== Zea mays LOC100193258 – 60S ribosomal protein L27 ==

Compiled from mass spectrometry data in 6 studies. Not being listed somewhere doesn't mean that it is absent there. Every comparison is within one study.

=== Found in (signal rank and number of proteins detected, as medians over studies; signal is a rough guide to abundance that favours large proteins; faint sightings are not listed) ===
• root (Zea mays with Herbaspirillum seropedicae)	#410 of 1000 (1 study)
• leaf	#730 of 1600 (2 studies, 660 to 800)
• root	#830 of 1700 (4 studies, 520 to 1300)

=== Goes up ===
• leaves of popcorn maize seedlings of the osmotic-sensitive inbred line 1877-3 | PEG osmotic stress vs control in sensitive line | 2.1× (n=3)